Title: PBANKA_1003100 (pre-mRNA-processing-splicing factor 8, putative), Plasmodium berghei

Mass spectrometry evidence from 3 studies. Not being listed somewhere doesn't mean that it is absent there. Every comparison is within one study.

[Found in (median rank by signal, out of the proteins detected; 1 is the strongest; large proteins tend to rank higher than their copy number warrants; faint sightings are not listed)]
schizonts — no. 500 of 1800 (1 study)
zygotes — no. 680 of 1200 (1 study)

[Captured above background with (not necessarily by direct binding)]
mCherry-PP1c pull-down vs wild-type control pull-down — anti-RFP pull-downs from Plasmodium berghei ANKA gametocytes — 180x (n=5)
mCherry-PP1c pull-down vs wild-type control pull-down — anti-RFP pull-downs from Plasmodium berghei ANKA schizonts — 130x (n=5)